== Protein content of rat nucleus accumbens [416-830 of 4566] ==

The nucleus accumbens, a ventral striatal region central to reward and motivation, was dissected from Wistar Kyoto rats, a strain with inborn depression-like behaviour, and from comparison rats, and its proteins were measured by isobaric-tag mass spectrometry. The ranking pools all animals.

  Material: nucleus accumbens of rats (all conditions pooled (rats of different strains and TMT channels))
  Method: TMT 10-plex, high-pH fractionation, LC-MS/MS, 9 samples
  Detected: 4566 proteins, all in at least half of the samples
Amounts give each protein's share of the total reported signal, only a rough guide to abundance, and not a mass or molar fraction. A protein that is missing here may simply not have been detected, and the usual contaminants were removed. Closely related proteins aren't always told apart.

Rank	Symbol	Name	Abundance (%)
416	Ndufs4	NADH dehydrogenase [ubiquinone] iron-sulfur protein 4, mitochondrial	0.042
417	Srsf2	Serine/arginine-rich splicing factor 2	0.042
418	Cct2	T-complex protein 1 subunit beta	0.042
419	Cpne6	Copine-6	0.042
420	Oat	Ornithine aminotransferase, mitochondrial	0.041
421	Alcam	CD166 antigen	0.041
422	Atp8a1	Phospholipid-transporting ATPase	0.041
423	Dpp6	A-type potassium channel modulatory protein DPP6	0.041
424	Bcas1	Brain enriched myelin associated protein 1	0.041
425	Ptpn11	Tyrosine-protein phosphatase non-receptor type 11	0.041
426	Plxna4	Plexin-A4	0.041
427	Kif2a	Kinesin-like protein KIF2A	0.041
428	Afg3l2	AFG3 like matrix AAA peptidase subunit 2	0.041
429	H1-4	Histone H1.4	0.041
430	Rpl3	Large ribosomal subunit protein uL3	0.04
431	Ogdh	2-oxoglutarate dehydrogenase complex component E1	0.04
432	Calb1	Calbindin	0.04
433	Rock2	Rho-associated protein kinase 2	0.04
434	Hnrnpk	Heterogeneous nuclear ribonucleoprotein K	0.04
435	Rufy3	Protein RUFY3	0.04
436	Nsfl1c	NSFL1 cofactor p47	0.04
437	Ddb1	DNA damage-binding protein 1	0.039
438	Septin7	Septin-7	0.039
439	Thop1	Thimet oligopeptidase	0.039
440	Vat1l	Vesicle amine transport 1-like	0.039
441	Septin4	Septin-4	0.039
442	Ly6h	Lymphocyte antigen 6H	0.039
443	Sbf1	SET binding factor 1	0.039
444	Ptprz1	Receptor-type tyrosine-protein phosphatase zeta	0.039
445	Rasal1	RAS protein activator like 1	0.039
446	Hnrnpm	Heterogeneous nuclear ribonucleoprotein M	0.038
447	Iars2	Isoleucine--tRNA ligase, mitochondrial	0.038
448	Syngap1	Ras/Rap GTPase-activating protein SynGAP	0.038
449	Hnrnph2	Heterogeneous nuclear ribonucleoprotein H2	0.038
450	Rps11	Small ribosomal subunit protein uS17	0.038
451	Folh1	Glutamate carboxypeptidase 2	0.038
452	Ogdhl	2-oxoglutarate dehydrogenase-like, mitochondrial	0.038
453	Ube2m		0.038
454	Atic	Bifunctional purine biosynthesis protein ATIC	0.038
455	Pitpna	Phosphatidylinositol transfer protein alpha isoform	0.038
456	Hadhb	Trifunctional enzyme subunit beta, mitochondrial	0.037
457	Ube2v2	Ubiquitin-conjugating enzyme E2 variant 2	0.037
458	Ahsa1	Activator of 90 kDa heat shock protein ATPase homolog 1	0.037
459	Rps19	Small ribosomal subunit protein eS19	0.037
460	Cacna2d1	Voltage-dependent calcium channel subunit alpha-2/delta-1	0.037
461	Kif21a	Kinesin-like protein KIF21A	0.037
462	Acsl6	Long-chain-fatty-acid--CoA ligase 6	0.037
463	Ppp1ca	Serine/threonine-protein phosphatase PP1-alpha catalytic subunit	0.037
464	Flot2	Flotillin-2	0.037
465	Lta4h	Leukotriene A-4 hydrolase	0.037
466	Prkacb	cAMP-dependent protein kinase catalytic subunit beta	0.037
467	Cyc1	Cytochrome c-1	0.037
468	Scrn1	Secernin-1	0.037
469	Ndufb9	NADH dehydrogenase [ubiquinone] 1 beta subcomplex subunit 9	0.036
470	Ank3	Ankyrin-3	0.036
471	Eif3a	Eukaryotic translation initiation factor 3 subunit A	0.036
472	Vps29	Vacuolar protein sorting-associated protein 29	0.036
473	Nipsnap1	Nipsnap homolog 1	0.036
474	Pcbp2	Pcbp2 protein	0.036
475	Ube2n	Ubiquitin-conjugating enzyme E2 N	0.036
476	Anxa3	Annexin A3	0.036
477	Arl8a	ADP-ribosylation factor like GTPase 8A	0.036
478	Tubb4a		0.036
479	Ampd2	AMP deaminase 2	0.036
480	G6pdx	Glucose-6-phosphate 1-dehydrogenase	0.035
481	Cct4	T-complex protein 1 subunit delta	0.035
482	Elob	Elongin-B	0.035
483	Rab14	Ras-related protein Rab-14	0.035
484	Ndufs6	NADH dehydrogenase [ubiquinone] iron-sulfur protein 6, mitochondrial	0.035
485	Cend1	Cell cycle exit and neuronal differentiation protein 1	0.035
486	Rps4x	Small ribosomal subunit protein eS4	0.035
487	Cdc42	Cell division control protein 42 homolog	0.035
488	Vdac3	Non-selective voltage-gated ion channel VDAC3	0.035
489	Dgkb	Diacylglycerol kinase beta	0.035
490	Ap3b2		0.035
491	Gpd2	Glycerol-3-phosphate dehydrogenase, mitochondrial	0.035
492	Etfdh	Electron transfer flavoprotein-ubiquinone oxidoreductase, mitochondrial	0.035
493	Cisd1	CDGSH iron-sulfur domain-containing protein 1	0.035
494	Rab6a	Ras-related protein Rab-6B	0.035
495	Pip4k2b	Phosphatidylinositol 5-phosphate 4-kinase type-2 beta	0.035
496	Pgam1	Phosphoglycerate mutase 1	0.035
497	Rtn4	Reticulon-4	0.035
498	Nup160	Nucleoporin 160	0.035
499	Prdx5	Peroxiredoxin-5, mitochondrial	0.034
500	Hnrnpl	Heterogeneous nuclear ribonucleoprotein L	0.034
501	Rgs7	Regulator of G-protein signaling 7	0.034
502	Hnrnpa0	Heterogeneous nuclear ribonucleoprotein A0	0.034
503	Map1lc3a	Microtubule-associated protein 1 light chain 3 alpha	0.034
504	Mthfd1l	Monofunctional C1-tetrahydrofolate synthase, mitochondrial	0.034
505	Rap1gds1	Rap1 GTPase-GDP dissociation stimulator 1	0.034
506	Prkcsh	Glucosidase 2 subunit beta	0.034
507	Trim28	Transcription intermediary factor 1-beta	0.034
508	Tuba4a	Tubulin alpha-4A chain	0.034
509	Synpo	Synaptopodin	0.034
510	Pfkl	ATP-dependent 6-phosphofructokinase, liver type	0.034
511	Pgm2l1	Phosphoglucomutase 2-like 1	0.034
512	Lsamp	Limbic system-associated membrane protein	0.034
513	Arfgap1	ADP-ribosylation factor GTPase-activating protein 1	0.034
514	Acad9	Complex I assembly factor ACAD9, mitochondrial	0.034
515	Shank3	SH3 and multiple ankyrin repeat domains protein 3	0.034
516	Hnrnpr	Heterogeneous nuclear ribonucleoprotein Q	0.033
517	Cyfip1	Cytoplasmic FMR1-interacting protein	0.033
518	Ndufv2	NADH dehydrogenase [ubiquinone] flavoprotein 2, mitochondrial	0.033
519	Homer1	Homer protein homolog 1	0.033
520	Psmc3	26S proteasome regulatory subunit 6A	0.033
521	Atl1	Atlastin-1	0.033
522	Hras	GTPase HRas	0.033
523	Gsto1	Glutathione S-transferase omega-1	0.033
524	Actr3	Actin-related protein 3	0.033
525	Sod1	Superoxide dismutase [Cu-Zn]	0.033
526	Me1	NADP-dependent malic enzyme	0.032
527	Eea1	Early endosome antigen 1	0.032
528	Asrgl1	Isoaspartyl peptidase/L-asparaginase	0.032
529	Itpr1	Inositol 1,4,5-trisphosphate-gated calcium channel ITPR1	0.032
530	Ncan	Neurocan core protein	0.032
531	Maoa	Amine oxidase [flavin-containing] A	0.032
532	Tars1	Threonine--tRNA ligase 1, cytoplasmic	0.032
533	Myef2	Myelin expression factor 2	0.032
534	Lypla2	Acyl-protein thioesterase 2	0.032
535	Pgd	6-phosphogluconate dehydrogenase, decarboxylating	0.032
536	Wdr7	WD repeat-containing protein 7	0.032
537	Ndufb1	NADH dehydrogenase [ubiquinone] 1 beta subcomplex subunit 1	0.032
538	Letm1	Mitochondrial proton/calcium exchanger protein	0.032
539	Myo18a	Unconventional myosin-XVIIIa	0.032
540	Myh11	Myosin-11	0.032
541	Dlg3	Disks large homolog 3	0.031
542	Tra2b	Transformer-2 protein homolog beta	0.031
543	Echs1	Enoyl-CoA hydratase, mitochondrial	0.031
544	Fabp5	Fatty acid-binding protein 5	0.031
545	Sirpa	Tyrosine-protein phosphatase non-receptor type substrate 1	0.031
546	Pdhb	Pyruvate dehydrogenase E1 component subunit beta, mitochondrial	0.031
547	Ptk2b	Protein-tyrosine kinase 2-beta	0.031
548	Csde1	Cold shock domain-containing protein E1	0.031
549	Ndufb3l1	NADH dehydrogenase [ubiquinone] 1 beta subcomplex subunit 3	0.031
550	Eif4a2	Eukaryotic initiation factor 4A-II	0.031
551	Etfa	Electron transfer flavoprotein subunit alpha, mitochondrial	0.03
552	Rab3a	Ras-related protein Rab-3A	0.03
553	Rap2b	Ras-related protein Rap-2b	0.03
554	Rims1	Regulating synaptic membrane exocytosis 1	0.03
555	Adh5	Alcohol dehydrogenase class-3	0.03
556	Eef1g	Elongation factor 1-gamma	0.03
557	Ddx3y		0.03
558	Ppp1r1b	Protein phosphatase 1 regulatory subunit 1B	0.03
559	Tmem11	Transmembrane protein 11, mitochondrial	0.03
560	Trap1	Heat shock protein 75 kDa, mitochondrial	0.03
561	Ndufb5	NADH dehydrogenase [ubiquinone] 1 beta subcomplex subunit 5, mitochondrial	0.03
562	Prkar2a	cAMP-dependent protein kinase type II-alpha regulatory subunit	0.03
563	Hadh	Hydroxyacyl-coenzyme A dehydrogenase, mitochondrial	0.03
564	Ddt	D-dopachrome decarboxylase	0.03
565	Gpd1l	Glycerol-3-phosphate dehydrogenase [NAD(+)]	0.03
566	Hnrnpul2	Heterogeneous nuclear ribonucleoprotein U-like 2	0.03
567	Cadm3	Cell adhesion molecule 3	0.03
568	Uqcrb	Cytochrome b-c1 complex subunit 7	0.03
569	Phyhipl	Phytanoyl-CoA hydroxylase-interacting protein-like	0.03
570	Phyhip	Phytanoyl-CoA hydroxylase-interacting protein	0.03
571	Dpp10	Inactive dipeptidyl peptidase 10	0.03
572	Ppp1r9a	Neurabin-1	0.03
573	Atp6v1f	V-type proton ATPase subunit F	0.03
574	Naxe	NAD(P)H-hydrate epimerase	0.03
575	Pi4ka	Phosphatidylinositol 4-kinase alpha	0.03
576	Sptb	Spectrin beta chain	0.03
577	A1i3	Alpha-1-inhibitor 3	0.029
578	Acot7	Cytosolic acyl coenzyme A thioester hydrolase	0.029
579	Pspc1	Paraspeckle component 1	0.029
580	Aldh1a1	Aldehyde dehydrogenase 1A1	0.029
581	Eif4g1	Eukaryotic translation initiation factor 4 gamma 1	0.029
582	Khsrp	Far upstream element-binding protein 2	0.029
583	Pdxk	Pyridoxal kinase	0.029
584	Ola1	Obg-like ATPase 1	0.029
585	Scn2b	Sodium channel regulatory subunit beta-2	0.029
586	Atp1b2	Sodium/potassium-transporting ATPase subunit beta-2	0.029
587	Psmd3		0.029
588	Ahcyl1	S-adenosylhomocysteine hydrolase-like protein 1	0.029
589	Cltb	Clathrin light chain B	0.029
590	Th	Tyrosine 3-monooxygenase	0.029
591	Nherf1	Na(+)/H(+) exchange regulatory cofactor NHE-RF1	0.029
592	Dnajc6	Auxilin	0.029
593	Ddx5	Probable ATP-dependent RNA helicase DDX5	0.029
594	Ctnnb1	Catenin beta-1	0.029
595	Nptn	Neuroplastin	0.029
596	Gsn	Gelsolin	0.029
597	Akr7a2	Aflatoxin B1 aldehyde reductase member 2	0.029
598	Pcdh1	Protocadherin 1	0.028
599	Pak1	Serine/threonine-protein kinase PAK 1	0.028
600	Inpp4a	Inositol polyphosphate-4-phosphatase type I A	0.028
601	Mtarc2	Mitochondrial amidoxime reducing component 2	0.028
602	Snx3	Sorting nexin-3	0.028
603	Rps2	Small ribosomal subunit protein uS5	0.028
604	Mtch2	Mitochondrial carrier 2	0.028
605	Dlg1	Disks large homolog 1	0.028
606	Maob	Amine oxidase [flavin-containing] B	0.028
607	Wars1	Tryptophan--tRNA ligase, cytoplasmic	0.028
608	Ctnna1	Catenin alpha-1	0.028
609	Fahd2a	Oxaloacetate tautomerase Fahd2a, mitochondrial	0.028
610	Cadm2	Cell adhesion molecule 2	0.028
611	Fermt2	Fermitin family homolog 2 (Drosophila)	0.028
612	Rbmxrtl/Rbmxl1	RNA-binding motif protein, X chromosome retrogene-like	0.028
613	Vps52	Vacuolar protein sorting-associated protein 52 homolog	0.028
614	Appl1	Adaptor protein, phosphotyrosine interacting with PH domain and leucine zipper 1	0.028
615	Otub1	Ubiquitin thioesterase OTUB1	0.028
616	Rab3gap2	Rab3 GTPase-activating protein non-catalytic subunit	0.028
617	Fkbp1a	Peptidyl-prolyl cis-trans isomerase FKBP1A	0.028
618	Celf2	CUGBP Elav-like family member 2	0.028
619	Dars1	Aspartate--tRNA ligase, cytoplasmic	0.028
620	Gdap1	Ganglioside-induced differentiation-associated protein 1	0.028
621	Mark1	Serine/threonine-protein kinase MARK1	0.027
622	Hprt1	Hypoxanthine-guanine phosphoribosyltransferase	0.027
623	Psmd2	26S proteasome non-ATPase regulatory subunit 2	0.027
624	Ppp2r2a	Serine/threonine-protein phosphatase 2A 55 kDa regulatory subunit B alpha isoform	0.027
625	Acy1a	Aminoacylase-1A	0.027
626	Acp6	Acid phosphatase 6, lysophosphatidic	0.027
627	Psd3	Pleckstrin and Sec7 domain containing 3	0.027
628	Gsk3b	Glycogen synthase kinase-3 beta	0.027
629	Gspt1	G1 to S phase transition 1	0.027
630	Cops3	COP9 signalosome complex subunit 3	0.027
631	Uso1	General vesicular transport factor p115	0.027
632	Cldn11	Claudin-11	0.027
633	Sh3gl1	Endophilin-A2	0.027
634	Gnb5	Guanine nucleotide-binding protein subunit beta-5	0.027
635	Flot1	Flotillin-1	0.027
636	Gripap1	GRIP1-associated protein 1	0.027
637	Camk1d	calcium/calmodulin-dependent protein kinase	0.027
638	Ppp2r5d	Serine/threonine-protein phosphatase 2A 56 kDa regulatory subunit	0.027
639	Ndufb10	NADH dehydrogenase [ubiquinone] 1 beta subcomplex subunit 10	0.027
640	Trio	Triple functional domain protein	0.026
641	Lancl2	LanC-like protein 2	0.026
642	Ganab	Glucosidase II alpha subunit	0.026
643	Plaa	Phospholipase A-2-activating protein	0.026
644	Pafah1b1	Platelet-activating factor acetylhydrolase IB subunit alpha	0.026
645	Psmc2	26S proteasome regulatory subunit 7	0.026
646	Lmnb2	Lamin B2	0.026
647	Anxa7	Annexin	0.026
648	Huwe1	HECT, UBA and WWE domain containing E3 ubiquitin protein ligase 1	0.026
649	Slc6a11	Sodium- and chloride-dependent GABA transporter 3	0.026
650	Aldh1b1	Aldehyde dehydrogenase X, mitochondrial	0.026
651	Eif4h	Eukaryotic translation initiation factor 4H	0.026
652	Mink1	Misshapen-like kinase 1	0.026
653	Snd1	Staphylococcal nuclease domain-containing protein 1	0.026
654	Gja1	Gap junction alpha-1 protein	0.026
655	Cit	Citron rho-interacting kinase	0.026
656	Csnk2a1	Casein kinase II subunit alpha	0.026
657	Rps18	Small ribosomal subunit protein uS13	0.026
658	Abi1	Abl interactor 1	0.026
659	Nrxn1	Neurexin-1	0.026
660	Cul2	Cullin 2	0.026
661	Lasp1	LIM and SH3 domain protein 1	0.026
662	Hp1bp3	Heterochromatin protein 1-binding protein 3	0.026
663	Adap1	ArfGAP with dual PH domains 1	0.026
664	Rab5b	small monomeric GTPase	0.026
665	Scn2a	Sodium channel protein type 2 subunit alpha	0.026
666	Psma6	Proteasome subunit alpha type-6	0.026
667	Ugp2	UTP--glucose-1-phosphate uridylyltransferase	0.026
668	Scamp1	Secretory carrier-associated membrane protein 1	0.025
669	Qdpr	Dihydropteridine reductase	0.025
670	Slc8a2	Sodium/calcium exchanger 2	0.025
671	Agl	Glycogen debranching enzyme	0.025
672	Kcnab2	Voltage-gated potassium channel subunit beta-2	0.025
673	Usp9x	Ubiquitin carboxyl-terminal hydrolase	0.025
674	Mapre1	Microtubule-associated protein RP/EB family member 1	0.025
675	Cap1	Adenylyl cyclase-associated protein 1	0.025
676	Aldh4a1	Delta-1-pyrroline-5-carboxylate dehydrogenase, mitochondrial	0.025
677	Gphn	Gephyrin	0.025
678	Ncs1	Neuronal calcium sensor 1	0.025
679	Ppp1r9b	Neurabin-2	0.025
680	Ehd3	EH domain-containing protein 3	0.025
681	Omg	Oligodendrocyte-myelin glycoprotein	0.025
682	Dnm3	Dynamin-3	0.025
683	Slc8a1	Sodium/calcium exchanger 1	0.025
684	Xpnpep1	Xaa-Pro aminopeptidase 1	0.025
685	Rhob	Rho-related GTP-binding protein RhoB	0.025
686	Epm2aip1	EPM2A interacting protein 1	0.025
687	Mpp2	MAGUK p55 subfamily member 2	0.025
688	Rps21	Small ribosomal subunit protein eS21	0.025
689	Ppp3cb	Serine/threonine-protein phosphatase 2B catalytic subunit beta isoform	0.025
690	Adcy5	Adenylate cyclase type 5	0.024
691	Slk	STE20-like serine/threonine-protein kinase	0.024
692	Tpm4	Tropomyosin alpha-4 chain	0.024
693	Actr2	Actin-related protein 2	0.024
694	Iqsec1	IQ motif and SEC7 domain-containing protein 1	0.024
695	Sars1	Serine--tRNA ligase, cytoplasmic	0.024
696	Cdc42bpb	Serine/threonine-protein kinase MRCK beta	0.024
697	Pea15	Astrocytic phosphoprotein PEA-15	0.024
698	Sfxn5	Sideroflexin-5	0.024
699	Pcp4	Calmodulin regulator protein PCP4	0.024
700	Nono	Non-POU domain-containing octamer-binding protein	0.024
701	Dlgap3	Disks large-associated protein 3	0.024
702	Psmd6	26S proteasome non-ATPase regulatory subunit 6	0.024
703	Rpl12	Large ribosomal subunit protein uL11	0.024
704	Marcks	Myristoylated alanine-rich C-kinase substrate	0.024
705	Hgs	Hepatocyte growth factor-regulated tyrosine kinase substrate	0.024
706	Naa15	N(alpha)-acetyltransferase 15, NatA auxiliary subunit	0.024
707	Mtcl3	MTCL family member 3	0.024
708	Ctsd	Cathepsin D	0.024
709	Arf5	ADP-ribosylation factor 5	0.024
710	Slc2a3	Solute carrier family 2, facilitated glucose transporter member 3	0.024
711	Abr	Active breakpoint cluster region-related protein	0.024
712	Timm44	Mitochondrial import inner membrane translocase subunit TIM44	0.024
713	Bin1	Myc box-dependent-interacting protein 1	0.024
714	Ak3	GTP:AMP phosphotransferase AK3, mitochondrial	0.024
715	Gucy1b1	Guanylate cyclase soluble subunit beta-1	0.023
716	Vps26b	VPS26 retromer complex component B	0.023
717	Eif5a	Eukaryotic translation initiation factor 5A-1	0.023
718	Gdap1l1	Ganglioside-induced differentiation-associated protein 1-like 1	0.023
719	Sgip1	SH3-containing GRB2-like protein 3-interacting protein 1	0.023
720	Cse1l	Exportin-2	0.023
721	Rab11b/Rab11a	Ras-related protein Rab-11B	0.023
722	Pdhx	Dihydrolipoamide acetyltransferase component of pyruvate dehydrogenase complex	0.023
723	Gapvd1	GTPase activating protein and VPS9 domains 1	0.023
724	Serpinb6		0.023
725	Ass1	Argininosuccinate synthase	0.023
726	Map4	Microtubule-associated protein	0.023
727	Aldh7a1	Alpha-aminoadipic semialdehyde dehydrogenase	0.023
728	Wfs1	Wolframin ER transmembrane glycoprotein	0.023
729	Psmd13	26S proteasome non-ATPase regulatory subunit 13	0.023
730	Itpka	Inositol-trisphosphate 3-kinase A	0.023
731	Oga	Protein O-GlcNAcase	0.023
732	Pcca	Propionyl-CoA carboxylase alpha chain, mitochondrial	0.023
733	Rpl31	Large ribosomal subunit protein eL31	0.023
734	Enpp6	Glycerophosphocholine cholinephosphodiesterase ENPP6	0.023
735	Dnaja3	DnaJ heat shock protein family (Hsp40) member A3	0.023
736	Srgap3	SLIT-ROBO Rho GTPase-activating protein 3	0.023
737	Itsn1	Intersectin-1	0.023
738	Rpl26	Large ribosomal subunit protein uL24	0.023
739	Ndufa2	NADH dehydrogenase [ubiquinone] 1 alpha subcomplex subunit 2	0.023
740	Pa2g4	Proliferation-associated protein 2G4	0.022
741	Samm50	Sorting and assembly machinery component 50 homolog	0.022
742	Rpl5	Large ribosomal subunit protein uL18	0.022
743	Coro1c	Coronin	0.022
744	Pygm	Glycogen phosphorylase, muscle form	0.022
745	Aak1	AP2-associated protein kinase 1	0.022
746	Strn	Striatin	0.022
747	Mtx1	Metaxin-1	0.022
748	Ctnnd2	Catenin delta 2	0.022
749	Pacs1	Phosphofurin acidic cluster sorting protein 1	0.022
750	Sorbs1	Sorbin and SH3 domain containing 1	0.022
751	Fus	Fus RNA binding protein	0.022
752	Vdac2	Non-selective voltage-gated ion channel VDAC2	0.022
753	Stx7	Syntaxin-7	0.022
754	Map2k4	Dual specificity mitogen-activated protein kinase kinase 4	0.022
755	Mthfd1	C-1-tetrahydrofolate synthase, cytoplasmic	0.022
756	Hnrnpa3	Heterogeneous nuclear ribonucleoprotein A3	0.022
757	Coro1a	Coronin-1A	0.022
758	Rnf14		0.022
759	Ppfia2	PTPRF interacting protein alpha 2	0.022
760	Eps15l1	Epidermal growth factor receptor substrate 15-like 1	0.022
761	Dstn	Destrin	0.022
762	Rnpep	Aminopeptidase B	0.022
763	Rpl15	Large ribosomal subunit protein eL15	0.022
764	Hnrnpa1	Heterogeneous nuclear ribonucleoprotein A1	0.022
765	Napa	Alpha-soluble NSF attachment protein	0.022
766	Ywhab	14-3-3 protein beta/alpha	0.022
767	Dclk2	Serine/threonine-protein kinase DCLK2	0.022
768	Trim2	Tripartite motif-containing protein 2	0.022
769	Rap1b	Ras-related protein Rap-1b	0.022
770	Ubr4	E3 ubiquitin-protein ligase UBR4	0.022
771	Rheb	GTP-binding protein Rheb	0.022
772	Gak	Cyclin-G-associated kinase	0.021
773	Efr3b		0.021
774	Reep2	Receptor expression-enhancing protein	0.021
775	Snrnp200	U5 small nuclear ribonucleoprotein 200 kDa helicase	0.021
776	Pdap1	28 kDa heat- and acid-stable phosphoprotein	0.021
777	Tln1	Talin 1	0.021
778	Sccpdh	Saccharopine dehydrogenase-like oxidoreductase	0.021
779	Hyou1	Hypoxia up-regulated protein 1	0.021
780	Mif	Macrophage migration inhibitory factor	0.021
781	Nf1	Neurofibromin	0.021
782	Arf4	ADP-ribosylation factor 4	0.021
783	Psma3	Proteasome subunit alpha type-3	0.021
784	Rpl4	Large ribosomal subunit protein uL4	0.021
785	Ptprd		0.021
786	Gria1	Glutamate receptor 1	0.021
787	Rps6ka2	Ribosomal protein S6 kinase	0.021
788	Ddx39b/Ddx39a	Spliceosome RNA helicase Ddx39b	0.021
789	Slc3a2	Amino acid transporter heavy chain SLC3A2	0.021
790	Mtor	Serine/threonine-protein kinase mTOR	0.021
791	Psma1	Proteasome subunit alpha type-1	0.021
792	Nudt11	Diphosphoinositol polyphosphate phosphohydrolase 3-alpha	0.021
793	Map7d2	MAP7 domain-containing protein 2	0.021
794	Coro1b	Coronin-1B	0.021
795	Plcl1	Inactive phospholipase C-like protein 1	0.021
796	Nipsnap2	Glioblastoma amplified sequence	0.021
797	Gnal	Guanine nucleotide-binding protein G(olf) subunit alpha	0.021
798	Clybl	Citramalyl-CoA lyase, mitochondrial	0.021
799	Dync1li1	Cytoplasmic dynein 1 light intermediate chain 1	0.021
800	Atp1b3	Sodium/potassium-transporting ATPase subunit beta-3	0.021
801	Gria2	Glutamate receptor 2	0.021
802	Rnh1	Ribonuclease inhibitor	0.021
803	Hars1	Histidine--tRNA ligase, cytoplasmic	0.021
804	Sae1	SUMO-activating enzyme subunit 1	0.021
805	Xpo1	Exportin-1	0.021
806	Ap3d1	AP-3 complex subunit delta	0.021
807	Mat2a	S-adenosylmethionine synthase isoform type-2	0.021
808	Nrxn3	Neurexin-3	0.021
809	Tpt1	Translationally-controlled tumor protein	0.021
810	Ccar2	Cell cycle and apoptosis regulator 2	0.021
811	Plxna1		0.021
812	Ssb	Lupus La protein homolog	0.021
813	Timm9	Mitochondrial import inner membrane translocase subunit Tim9	0.02
814	Dlst	Dihydrolipoyllysine-residue succinyltransferase component of 2-oxoglutarate dehydrogenase complex, mitochondrial	0.02
815	Epn1	Epsin-1	0.02
816	Cul1	Cullin-1	0.02
817	Rps9	Small ribosomal subunit protein uS4	0.02
818	Erp29	Endoplasmic reticulum resident protein 29	0.02
819	Rps10	Small ribosomal subunit protein eS10	0.02
820	Impact	Protein IMPACT	0.02
821	Aldh9a1	4-trimethylaminobutyraldehyde dehydrogenase	0.02
822	Sh3bgrl	SH3 domain-binding glutamic acid-rich-like protein	0.02
823	Rapgef2	Rap guanine nucleotide exchange factor 2	0.02
824	Tppp3	Tubulin polymerization-promoting protein family member 3	0.02
825	Tmsb4x	Thymosin beta-4	0.02
826	Mapre2	Microtubule-associated protein RP/EB family member 2	0.02
827	Bpnt1	3'(2'),5'-bisphosphate nucleotidase 1	0.02
828	Cpe	Carboxypeptidase E	0.02
829	Hnrnpc	Heterogeneous nuclear ribonucleoprotein C	0.02
830	Lama5	Laminin subunit alpha-5	0.02